== Rit1, GTP-binding protein Rit1 in Mus musculus ==

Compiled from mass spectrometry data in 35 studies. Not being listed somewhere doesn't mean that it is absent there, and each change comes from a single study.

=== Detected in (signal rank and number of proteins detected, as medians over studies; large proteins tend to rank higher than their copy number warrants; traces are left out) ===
• splenic red pulp macrophages	no. 2800 of 6400 (1 study)
• peritoneal macrophages	no. 2900 of 6800 (1 study)
• heart left ventricle	no. 2600 of 5000 (1 study)
• spinal cord stem cell cultures	no. 3400 of 7700 (1 study)
• lung	no. 3400 of 6800 (8 studies, middle half 2300 to 4200)
• subcutaneous adipose tissue	no. 4300 of 8700 (1 study)
• kidney	no. 4100 of 7900 (2 studies, 1800 to 6400)
• visceral adipose tissue	no. 4400 of 8700 (1 study)
• glomerulus	no. 4300 of 7400 (2 studies, 3200 to 5500)
• brain	no. 5100 of 9900 (1 study)
• bone marrow-derived macrophages	no. 4100 of 6300 (2 studies, 4000 to 4300)
• cultured microglia	no. 4400 of 7000 (1 study)
• γδT17 cells	no. 4200 of 6100 (1 study)
• embryonic fibroblasts	no. 4600 of 6900 (3 studies, 2000 to 5600)
• brown adipose tissue	no. 5000 of 7900 (1 study)
• thoracic aorta	no. 5200 of 7900 (1 study)
• spinal cord macrophages	no. 5400 of 8400 (1 study)
• glomeruli	no. 6000 of 9700 (1 study)
• liver	no. 6800 of 11000 (1 study)

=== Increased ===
• LPS (10 ng/ml, 24 h) vs untreated [bone marrow-derived macrophages differentiated in vitro with M-CSF from C57BL/6J mice]: 1.6x (n=4)
• C. rodentium-attached vs non-attached cells, wild-type infection at 6 dpi [EpCAM+ colonic epithelial cells sorted from distal colon of C57BL/6 mice]: 1.6x (n=3)
• LPS (24 h) vs untreated, in wild type cells [immortalized adult-derived mouse microglial (IMG) cells]: 2.2x (n=3)
• 4 weeks vs 1 week of age [kidney of C57BL/6J mice]: 1.7x (n=10)
• 450 mOsm/l medium vs 350 mOsm/l control, both at 37 °C [quiescent primary lung fibroblasts from mice, grown to confluence in culture]: 1.3x (n=2)
• IgE and IL-33 vs untreated [cultured primary mouse mast cells]: 1.5x (n=4)
• Psmb7 knockout vs ROSA control knockout, untreated [RAW264.7-Dox-Cas9 mouse macrophage cells with Cas9 induced by doxycycline]: 8.1x (n=3)
• 4 weeks vs 1 week of age [spleen of C57BL/6J mice]: 1.5x (n=10)

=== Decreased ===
• activated vs naive [primary B cells from mouse lymph nodes]: 2.4x (n=3)
• anti-IgM (40 h) vs naive [B cells purified from lymph nodes of adult C57BL/6 mice]: quantified only in naive (n=3)
• anti-IgM + anti-CD40 (40 h) vs naive [B cells purified from lymph nodes of adult C57BL/6 mice]: quantified only in naive (n=3)
• anti-IgM + IL-4 (40 h) vs naive [B cells purified from lymph nodes of adult C57BL/6 mice]: quantified only in naive (n=3)
• IL-4 vs untreated [cultured primary mouse mast cells]: 1.6x (n=4)
• APP NL-G-F knock-in vs wild type, 12 months old [CD11b-positive microglia isolated from cerebrum of mice]: 2.2x (n=3)
• high-fat diet in low responders vs control diet [subcutaneous white adipose tissue of adult male C57BL/6 mice]: 2.1x (n=5)